Title: Nup54 (Nuclear pore complex protein Nup54), Mus musculus (entries 1 to 157 of 314)

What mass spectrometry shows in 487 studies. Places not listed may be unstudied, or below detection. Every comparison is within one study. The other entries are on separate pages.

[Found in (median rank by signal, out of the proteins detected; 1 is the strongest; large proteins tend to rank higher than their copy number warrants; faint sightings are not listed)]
  renal proximal tubule cells; no. 390 of 2000 (1 study)
  spermatocytes; no. 750 of 7000 (1 study)
  embryo head; no. 860 of 7400 (1 study)
  activated splenocytes; no. 780 of 5000 (1 study)
  lung fibroblasts; no. 940 of 7100 (1 study)
  Th17 cells; no. 780 of 4600 (2 studies, 750 to 810)
  pancreatic cancer cells; no. 1000 of 7100 (1 study)
  Th2 cells; no. 1000 of 7200 (2 studies, 970 to 1100)
  LLC cells; no. 920 of 5500 (1 study)
  forebrain; no. 1100 of 7600 (1 study)
  ML-1 cells; no. 1100 of 7000 (1 study)
  B16 cells; no. 960 of 5600 (1 study)
  spermatogonia; no. 1000 of 5900 (2 studies, 970 to 1100)
  colon epithelium (Mus musculus with Citrobacter rodentium); no. 1100 of 6300 (1 study)
  retinal progenitor cells; no. 1000 of 4700 (1 study)
  blood progenitor cells; no. 1400 of 8300 (1 study)
  B16-F10 cells; no. 1300 of 7400 (1 study)
  somites; no. 1300 of 7500 (1 study)
  hematopoietic stem cells; no. 1100 of 5100 (2 studies, 1100 to 1200)
  Neuro-2a cells; no. 1300 of 6900 (3 studies, 1300 to 1400)
  MII oocytes; no. 1200 of 5200 (3 studies, 1100 to 1800)
  round spermatids; no. 1300 of 6100 (2 studies, 840 to 1700)
  Hoxb8 progenitor cells; no. 1100 of 4800 (1 study)
  bone marrow inflammatory monocytes; no. 1300 of 6700 (1 study)
  KP-1 cells; no. 990 of 3600 (1 study)
  late 2-cell embryo; no. 1200 of 5200 (2 studies, 1100 to 1400)
  liver sinusoidal endothelial cells; no. 1400 of 6500 (1 study)
  posterior presomitic mesoderm; no. 1500 of 7400 (1 study)
  NSC-34 cells; no. 1400 of 6300 (1 study)
  8-cell embryo; no. 1100 of 3900 (2 studies, 1000 to 1100)
  activated B cells; no. 1500 of 7800 (2 studies, 1500 to 1600)
  embryonic stem cells; no. 1200 of 4900 (26 studies, middle half 1100 to 1700)
  pluripotent stem cells; no. 1500 of 7000 (1 study)
  anterior presomitic mesoderm; no. 1500 of 7500 (1 study)
  4-cell embryo; no. 1100 of 3600 (2 studies, 1000 to 1100)
  CD8+ T cells; no. 1500 of 6500 (14 studies, middle half 1300 to 1500)
  hematopoietic progenitor cells; no. 1500 of 6600 (1 study)
  oocytes and preimplantation embryos; no. 950 of 2600 (1 study)
  IMG microglial cells; no. 1700 of 7700 (2 studies, 1400 to 1900)
  late 1-cell embryo; no. 1400 of 5200 (2 studies, 1100 to 1600)
  J774A.1 cells; no. 1500 of 5900 (1 study)
  N9 microglia; no. 1500 of 6300 (1 study)
  activated CD4+ T cells; no. 1300 of 4600 (2 studies)
  MIN6 cells; no. 1500 of 5600 (2 studies, 1400 to 1600)
  cytotoxic T cells; no. 1600 of 6600 (5 studies, 1300 to 1800)
  naive CD8+ T cells; no. 1400 of 4700 (2 studies, 1300 to 1400)
  lymph node T cells; no. 1700 of 7000 (1 study)
  AML cells; no. 1500 of 5600 (1 study)
  CD4+ T cells; no. 1600 of 6600 (8 studies, middle half 1500 to 1700)
  KPK cells; no. 1200 of 3700 (1 study)
  Pfa1 embryonic fibroblasts; no. 880 of 1900 (1 study)
  primary myoblasts; no. 1400 of 5000 (2 studies, 1000 to 1900)
  forebrain excitatory neurons; no. 1400 of 4700 (1 study)
  morula; no. 1300 of 4300 (2 studies, 1200 to 1400)
  muscle satellite cells; no. 1100 of 2700 (1 study)
  Ba/F3 cells; no. 1400 of 4900 (3 studies, 1400 to 1500)
  muscle stem cells; no. 1600 of 5900 (2 studies)
  BV-2 cells; no. 1600 of 6100 (4 studies, 900 to 1900)
  gastruloids; no. 1500 of 5000 (1 study)
  thymus; no. 1900 of 7900 (2 studies)
  neural progenitor cells; no. 1400 of 4600 (2 studies, 1400 to 1500)
  BMA3.1A7 cells; no. 1600 of 5500 (1 study)
  spleen B cells; no. 1600 of 5900 (2 studies, 1600 to 1700)
  Hepa 1-6 cells; no. 1700 of 6100 (2 studies, 630 to 2700)
  colon; no. 2000 of 8800 (3 studies, 1300 to 3300)
  neural stem cells; no. 1400 of 4000 (3 studies, 980 to 2100)
  colon epithelial cells; no. 1600 of 5800 (4 studies, 1300 to 1900)
  neocortex; no. 1600 of 5100 (1 study)
  hepatoma cells; no. 2000 of 8600 (1 study)
  blastocyst; no. 1400 of 4400 (3 studies, 1200 to 2200)
  spleen T cells; no. 1300 of 3300 (1 study)
  LM3 cells; no. 1700 of 5800 (1 study)
  2-cell embryo; no. 1000 of 2200 (1 study)
  MutuDC cells; no. 1800 of 6400 (1 study)
  immortalized bone marrow-derived macrophages; no. 1600 of 5100 (3 studies, 930 to 1700)
  naive CD4+ T cells; no. 1500 of 4500 (1 study)
  brain endothelial cells; no. 1600 of 4900 (4 studies, 1400 to 1800)
  lineage-negative bone marrow cells; no. 1400 of 4000 (1 study)
  T-cell blasts; no. 1400 of 4100 (1 study)
  fibroblasts; no. 1800 of 6400 (2 studies, 1600 to 2000)
  1-cell embryo; no. 1100 of 2500 (1 study)
  CLU177 cells; no. 1500 of 4100 (1 study)
  RAW264.7 cells; no. 1600 of 5100 (4 studies, 1200 to 1900)
  dentate gyrus granule cell layer; no. 1400 of 3700 (1 study)
  spinal cord neural stem cells; no. 1700 of 5400 (1 study)
  Pfa1 cells; no. 1500 of 4100 (1 study)
  macrophages; no. 1700 of 5500 (2 studies, 1400 to 2000)
  embryo; no. 1700 of 5400 (2 studies, 1400 to 2000)
  AML12 cells; no. 1500 of 4100 (3 studies, 1100 to 2700)
  bone marrow pro/pre-B cells; no. 1500 of 4200 (1 study)
  preosteoclasts; no. 1700 of 5600 (1 study)
  colon (Mus musculus with Citrobacter rodentium); no. 1600 of 4700 (1 study)
  cortical GFP-negative cells; no. 1500 of 3900 (2 studies, 1400 to 1500)
  T cells; no. 1700 of 5100 (4 studies, 1100 to 2700)
  intestinal organoids; no. 1600 of 4600 (3 studies, 1500 to 2300)
  C2C12 cells; no. 1900 of 6100 (2 studies, 1400 to 2400)
  bone marrow-derived macrophages; no. 1900 of 6200 (8 studies, middle half 1500 to 2600)
  ovary; no. 2000 of 6900 (2 studies, 1800 to 2200)
  microglia; no. 1900 of 6000 (9 studies, middle half 1500 to 2500)
  astrocytes; no. 2000 of 6800 (2 studies, 1600 to 2400)
  Hoxb8-FL cells; no. 1200 of 2600 (1 study)
  embryonic fibroblasts; no. 1900 of 5900 (22 studies, middle half 1700 to 2200)
  lung adenocarcinoma cells; no. 1800 of 5500 (1 study)
  natural killer cells; no. 1700 of 4600 (2 studies, 1500 to 1800)
  spinal cord stem cell cultures; no. 1700 of 4900 (1 study)
  peritoneal macrophages; no. 2000 of 6800 (1 study)
  skin fibroblasts; no. 1800 of 5400 (1 study)
  Hoxb8-derived neutrophils; no. 1600 of 3900 (1 study)
  bone marrow; no. 1700 of 4400 (4 studies, 1400 to 3300)
  sperm; no. 1600 of 4200 (3 studies, 750 to 1800)
  small cell lung cancer cells; no. 1900 of 5700 (1 study)
  immortalized macrophages; no. 1800 of 4900 (1 study)
  cortical astrocytes; no. 2000 of 6500 (1 study)
  kidney medullary cells; no. 1600 of 4200 (1 study)
  testis; no. 1900 of 5500 (8 studies, middle half 1100 to 2200)
  mIMCD-3 cells; no. 1800 of 5100 (2 studies, 1100 to 2500)
  mast cells; no. 2100 of 6600 (1 study)
  head; no. 2000 of 5800 (1 study)
  neuroblastoma tumor; no. 2400 of 8200 (2 studies, 1700 to 3000)
  marginal zone B cells; no. 1800 of 4900 (1 study)
  splenic marginal zone B cells; no. 1800 of 4900 (1 study)
  pre-B cells; no. 1500 of 3000 (2 studies, 1100 to 1800)
  spleen; no. 2200 of 7000 (10 studies, middle half 1600 to 2600)
  B cells; no. 2100 of 6000 (3 studies, 1000 to 2200)
  activated T cells; no. 1300 of 2300 (1 study)
  hepatocytes; no. 2300 of 7100 (2 studies, 2100 to 2400)
  preCFU-E bone marrow progenitors; no. 1800 of 4400 (1 study)
  embryonic cerebral cortex; no. 2100 of 6200 (2 studies, 1600 to 2700)
  cardiac outflow tract; no. 2200 of 6200 (1 study)
  tail tendon; no. 1300 of 2300 (1 study)
  γδT17 cells; no. 2200 of 6100 (1 study)
  MH22a cells; no. 2200 of 6300 (1 study)
  mammary tumor cells; no. 1500 of 2800 (2 studies, 1000 to 1900)
  MEF cells; no. 2000 of 5100 (1 study)
  podocytes; no. 2100 of 5500 (2 studies, 1800 to 2400)
  EpH4 cells; no. 1200 of 1800 (1 study)
  E0771 cells; no. 2200 of 6000 (1 study)
  oocytes; no. 1700 of 3600 (4 studies, 1400 to 2300)
  jejunum; no. 2500 of 7600 (2 studies, 2300 to 2800)
  lung neutrophils; no. 1800 of 4000 (2 studies, 1400 to 2300)
  CT26 cells; no. 1300 of 2100 (1 study)
  hippocampal CA pyramidal cell layer; no. 1800 of 3800 (1 study)
  fetal liver HSPCs; no. 1800 of 3800 (1 study)
  splenic red pulp macrophages; no. 2300 of 6400 (1 study)
  bone marrow neutrophils; no. 1900 of 4000 (3 studies, 1500 to 2000)
  preMegE bone marrow progenitors; no. 1900 of 4200 (1 study)
  cortex; no. 2400 of 6700 (1 study)
  peritoneal mast cells; no. 2100 of 4700 (1 study)
  glomeruli; no. 3000 of 9700 (1 study)
  NIH-3T3 cells; no. 2100 of 4900 (5 studies, 1200 to 2300)
  cultured microglia; no. 2600 of 7000 (1 study)
  cerebral microvessels; no. 1500 of 2300 (1 study)
  diaphragm; no. 2400 of 6100 (1 study)
  small intestine epithelium; no. 2000 of 4200 (2 studies, 1800 to 2300)
  intestinal epithelial cells; no. 2700 of 7300 (1 study)
  Hoxb8-derived macrophages; no. 2300 of 5100 (2 studies, 2000 to 2500)
  kidney glomerulus; no. 3000 of 8800 (1 study)